Drosophila melanogaster Ccp84Ad (Ccp84Ad)

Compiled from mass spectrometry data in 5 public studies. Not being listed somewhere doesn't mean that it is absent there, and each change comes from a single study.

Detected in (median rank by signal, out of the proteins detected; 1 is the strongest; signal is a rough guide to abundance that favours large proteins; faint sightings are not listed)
- trachea [#110 of 700 (1 study)]
- prepupa [#1100 of 6900 (1 study)]
- head [#1400 of 5300 (1 study)]
- larva [#1400 of 5100 (2 studies, 920 to 1900)]
- male accessory gland [#1000 of 1500 (1 study)]

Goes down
- reproductive tract of adult mated female Drosophila melanogaster with ovaries removed | mating with iab-6cocu males vs mating with wild-type males | 23-fold (n=5)